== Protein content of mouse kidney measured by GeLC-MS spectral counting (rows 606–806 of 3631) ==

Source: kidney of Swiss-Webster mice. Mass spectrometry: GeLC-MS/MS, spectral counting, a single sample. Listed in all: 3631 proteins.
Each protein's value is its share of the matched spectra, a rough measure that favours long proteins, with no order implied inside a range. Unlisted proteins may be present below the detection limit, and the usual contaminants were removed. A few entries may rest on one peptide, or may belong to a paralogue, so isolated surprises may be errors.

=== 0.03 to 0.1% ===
UPF0585 protein C16orf13 homolog (0610011F06Rik); MCG120270, isoform CRA_a (1810022C23Rik); Phenazine biosynthesis-like domain-containing protein 2 (3110049J23Rik); Uncharacterized protein C10orf58 homolog (5730469M10Rik); Acetoacetyl-CoA synthetase (Aacs); Arylacetamide deacetylase-like 1 (Aadacl1); Acyl-CoA dehydrogenase family member 10 (Acad10); Short/branched chain specific acyl-CoA dehydrogenase, mitochondrial (Acadsb); Acetyl-CoA acetyltransferase, cytosolic (Acat2); 2-amino-3-carboxymuconate-6-semialdehyde decarboxylase (Acmsd); Acyl-coenzyme A thioesterase 1 (Acot1); Acyl-coenzyme A thioesterase 9, mitochondrial (Acot9); Lysophosphatidic acid phosphatase type 6 (Acp6); Acyl-coenzyme A synthetase ACSM3, mitochondrial (Acsm3); Acyl-coenzyme A synthetase ACSM5, mitochondrial (Acsm5); Actin-related protein 3 (Actr3); Hydroxyacid-oxoacid transhydrogenase, mitochondrial (Adhfe1); Adenosine kinase (Adk); Alanine--glyoxylate aminotransferase 2, mitochondrial (Agxt2); Alpha-2-HS-glycoprotein (Ahsg); Adenylate kinase isoenzyme 1 (Ak1); A-kinase anchor protein 9 (Akap9); Aldo-keto reductase family 1, member C14, isoform CRA_b (Akr1c14); Alkaline phosphatase, tissue-nonspecific isozyme (Alpl); Alpha-methylacyl-CoA racemase (Amacr).
Acidic leucine-rich nuclear phosphoprotein 32 family member A (Anp32a); Apolipoprotein A-IV (Apoa4); Aspartoacylase (Aspa); V-type proton ATPase subunit C 1 (Atp6v1c1); Spliceosome RNA helicase Bat1 (Bat1a); B-cell receptor-associated protein 31 (Bcap31); Branched-chain-amino-acid aminotransferase, mitochondrial (Bcat2); 2-oxoisovalerate dehydrogenase subunit alpha, mitochondrial (Bckdha); Dehydrogenase/reductase SDR family member 6 (Bdh2); Bleomycin hydrolase (Blmh); Basigin (Bsg); caldesmon 1 (Cald1); Adenylyl cyclase-associated protein 1 (Cap1); Calpain small subunit 1 (Capns1); Kynurenine--oxoglutarate transaminase 3 (Ccbl2); T-complex protein 1 subunit gamma (Cct3); T-complex protein 1 subunit theta (Cct8); Cytidine deaminase (Cda); MICOS complex subunit Mic19 (Chchd3); CDGSH iron-sulfur domain-containing protein 1 (Cisd1); Creatine kinase B-type (Ckb); Creatine kinase U-type, mitochondrial (Ckmt1); camello-like 3 isoform 1 (Cml3); Cordon-bleu protein-like 1 (Cobll1); Coronin-7 (Coro7).
Cytochrome c oxidase subunit 1 (COX1); Cytochrome c oxidase subunit 6C (Cox6c); Oxygen-dependent coproporphyrinogen-III oxidase, mitochondrial (Cpox); Cysteine sulfinic acid decarboxylase (Csad); Lysosomal protective protein (Ctsa); Cathepsin B (Ctsb); Cytoplasmic FMR1-interacting protein 2 (Cyfip2); Cytochrome P450 2J5 (Cyp2j5); Aspartyl-tRNA synthetase, cytoplasmic (Dars); L-xylulose reductase (Dcxr); Dihydrofolate reductase (Dhfr); Dehydrogenase/reductase SDR family member 4 (Dhrs4); ATP-dependent RNA helicase DHX15 (Dhx15); Cytoplasmic dynein 1 intermediate chain 2 (Dync1i2); Ectonucleotide pyrophosphatase/phosphodiesterase family member 3 (Enpp3); Ectonucleoside triphosphate diphosphohydrolase 5 (Entpd5); Epidermal growth factor receptor kinase substrate 8-like protein 2 (Eps8l2); Endoplasmic reticulum aminopeptidase 1 (Erap1); Erlin-2 (Erlin2); Endoplasmic reticulum resident protein 29 (Erp29); Endoplasmic reticulum resident protein 44 (Erp44); Persulfide dioxygenase ETHE1, mitochondrial (Ethe1); Fatty acid-binding protein, adipocyte (Fabp4); Four and a half LIM domains protein 1 (Fhl1); Fibronectin (Fn1).
Glutamate carboxypeptidase 2 (Folh1); FYVE and coiled-coil domain-containing protein 1 (Fyco1); Galactose mutarotase (Galm); Golgi-specific brefeldin A-resistance guanine nucleotide exchange factor 1 (Gbf1); Glutamine synthetase (Glul); Transmembrane emp24 domain-containing protein 2 (Gm10698); cytochrome c oxidase, subunit Vb (Gm11273); High mobility group protein B1 (Gm15387); 60S ribosomal protein L5 (Gm15500); similar to Cofilin-1 (Cofilin, non-muscle isoform) isoform 1 (Gm6180); GMP synthase [glutamine-hydrolyzing] (Gmps); Guanine nucleotide-binding protein G(I)/G(S)/G(T) subunit beta-1 (Gnb1); Guanine nucleotide-binding protein subunit beta-2-like 1 (Gnb2l1); Glucosamine-6-phosphate deaminase 1 (Gnpda1); Golgin subfamily A member 3 (Golga3); Phospholipid hydroperoxide glutathione peroxidase GPX4 (Gpx4); Glutathione reductase, mitochondrial (Gsr); Protein deacetylase HDAC6 (Hdac6); 3-hydroxyisobutyryl-CoA hydrolase, mitochondrial (Hibch); Heterogeneous nuclear ribonucleoproteins A2/B1 (Hnrnpa2b1); Heterogeneous nuclear ribonucleoprotein A/B (Hnrnpab); Heterogeneous nuclear ribonucleoprotein H2 (Hnrnph2); 11-beta-hydroxysteroid dehydrogenase type 2 (Hsd11b2); Heat shock 70 kDa protein 1B (Hspa1b); Isoamyl acetate-hydrolyzing esterase 1 homolog (Iah1).
Insulin-degrading enzyme (Ide); Importin-7 (Ipo7); Importin-9 (Ipo9); Isochorismatase domain-containing protein 2A (Isoc2a); Integrin alpha-V (Itgav); Inter-alpha-trypsin inhibitor heavy chain H1 (Itih1); Inter-alpha-trypsin inhibitor heavy chain H2 (Itih2); Keratin, type I cytoskeletal 19 (Krt19); Selenium-binding protein 1 (LOC100044204); Nucleoside diphosphate kinase A (LOC100046344); Bifunctional purine biosynthesis protein PURH (LOC100046995); similar to dehydrogenase E1 and transketolase domain containing 1 (LOC639125); Methyltransferase-like protein 7B (Mettl7b); 3-mercaptopyruvate sulfurtransferase (Mpst); Microtubule-associated protein 4 (Mtap4); Myb-binding protein 1A (Mybbp1a); Myosin light polypeptide 6 (Myl6); Unconventional myosin-Ic (Myo1c); Nicotinamide phosphoribosyltransferase (Nampt); NADH dehydrogenase subunit 5 (ND5); NADH dehydrogenase [ubiquinone] 1 alpha subcomplex subunit 8 (Ndufa8); NADH dehydrogenase [ubiquinone] 1 beta subcomplex subunit 11, mitochondrial (Ndufb11); NADH dehydrogenase [ubiquinone] 1 beta subcomplex subunit 6 (Ndufb6); NADH dehydrogenase [ubiquinone] 1 beta subcomplex subunit 8, mitochondrial (Ndufb8); NADH dehydrogenase [ubiquinone] iron-sulfur protein 8, mitochondrial (Ndufs8).
Omega-amidase NIT2 (Nit2); N-acetylneuraminate lyase (Npl); Dihydrodipicolinate synthase-like, mitochondrial (Npl2); NSFL1 cofactor p47 (Nsfl1c); nucleoporin 205 (Nup205); Polyadenylate-binding protein 1 (Pabpc1); Protein kinase C and casein kinase substrate in neurons protein 2 (Pacsin2); Bifunctional phosphoribosylaminoimidazole carboxylase/phosphoribosylaminoimidazole succinocarboxamide synthetase (Paics); Pterin-4-alpha-carbinolamine dehydratase (Pcbd1); Pcdh24 protein (Pcdh24); Protein disulfide-isomerase A6 (Pdia6); Pyridoxal kinase (Pdxk); Membrane-associated progesterone receptor component 1 (Pgrmc1); Peroxisomal sarcosine oxidase (Pipox); Inorganic pyrophosphatase (Ppa1); Peptidyl-prolyl cis-trans isomerase B (Ppib); Serine/threonine-protein phosphatase 2A 65 kDa regulatory subunit A alpha isoform (Ppp2r1a); Proline synthetase co-transcribed bacterial homolog protein (Prosc); Proteasome subunit alpha type-2 (Psma2); Proteasome subunit beta type-1 (Psmb1); Proteasome subunit beta type-5 (Psmb5); Proteasome subunit beta type-7 (Psmb7); 26S proteasome regulatory subunit 7 (Psmc2); 26S proteasome regulatory subunit 8 (Psmc5); 26S proteasome regulatory subunit 10B (Psmc6).
26S proteasome non-ATPase regulatory subunit 13 (Psmd13); Proteasome activator complex subunit 2 (Psme2); N-acetyltaurine hydrolase (Pter); Putative uncharacterized protein (Qars); Ras-related protein Rab-10 (Rab10); Ras-related protein Rab-14 (Rab14); Ras-related protein Rab-18 (Rab18); Ras-related protein Rab-1B (Rab1b); Ras-related protein Rab-2A (Rab2a); Ras-related protein Ral-B (Ralb); Ras-related protein Rap-1A (Rap1a); Ribonuclease inhibitor (Rnh1); Aminopeptidase B (Rnpep); Large ribosomal subunit protein uL3 (Rpl3); Small ribosomal subunit protein eS7 (Rps7); Reticulon-4 (Rtn4); Sorting and assembly machinery component 50 homolog (Samm50); Protein transport protein Sec23B (Sec23b); Sec24 related gene family, member C (Sec24c); Sideroflexin-1 (Sfxn1); Serine hydroxymethyltransferase, cytosolic (Shmt1); Solute carrier family 12 member 7 (Slc12a7); Solute carrier family 23 member 1 (Slc23a1); Tricarboxylate transport protein, mitochondrial (Slc25a1); Mitochondrial ornithine transporter 1 (Slc25a15).
Sodium-coupled monocarboxylate transporter 1 (Slc5a8); Sorting nexin-1 (Snx1); Sorting nexin-2 (Snx2); Superoxide dismutase [Cu-Zn] (Sod1); C-Jun-amino-terminal kinase-interacting protein 4 (Spag9); Sulfide:quinone oxidoreductase, mitochondrial (Sqrdl); Syntaxin-binding protein 2 (Stxbp2); Threonyl-tRNA synthetase, cytoplasmic (Tars); T-complex protein 1 subunit alpha (Tcp1); Transferrin receptor protein 1 (Tfrc); Tropomyosin alpha-4 chain (Tpm4); Thiosulfate sulfurtransferase (Tst); tetratricopeptide repeat domain 37 (Ttc37); Tubulin alpha-4A chain (Tuba4a); UDP-N-acetylhexosamine pyrophosphorylase-like protein 1 (Uap1l1); UDP-glucuronosyltransferase 3A2 (Ugt3a2); Ubiquitin carboxyl-terminal hydrolase 7 (Usp7); von Willebrand factor A domain-containing protein 5A (Vwa5a); 14-3-3 protein eta (Ywhah); Zinc finger ZZ-type and EF-hand domain-containing protein 1 (Zzef1).

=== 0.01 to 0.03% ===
Actin-related protein 2/3 complex subunit 2 (Arpc2); Pro-cathepsin H (Ctsh); Hydroxysteroid dehydrogenase-like protein 2 (Hsdl2); NADH dehydrogenase [ubiquinone] 1 alpha subcomplex subunit 5 (Ndufa5); Serine/threonine-protein phosphatase PP1-gamma catalytic subunit (Ppp1cc); Prominin-1 (Prom1).